# Rattus norvegicus TatD DNase domain containing 2 (Tatdn2)

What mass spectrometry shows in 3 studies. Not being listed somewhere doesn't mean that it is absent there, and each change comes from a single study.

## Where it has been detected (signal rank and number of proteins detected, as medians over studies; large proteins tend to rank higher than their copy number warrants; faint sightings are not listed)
  NR8383 cells	rank 2500 of 6000 (1 study)
  bone marrow mesenchymal stromal cells	rank 2900 of 7300 (1 study)
  INS-1E cells	rank 7100 of 10000 (1 study)

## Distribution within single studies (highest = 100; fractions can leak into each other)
  fractions of INS-1E cells: nucleus 100, membranes 22, whole 17, cytoplasm 11

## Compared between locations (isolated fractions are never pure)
  nucleus vs total lysate [Rattus norvegicus INS-1E cells]: 5.5× higher (n=3)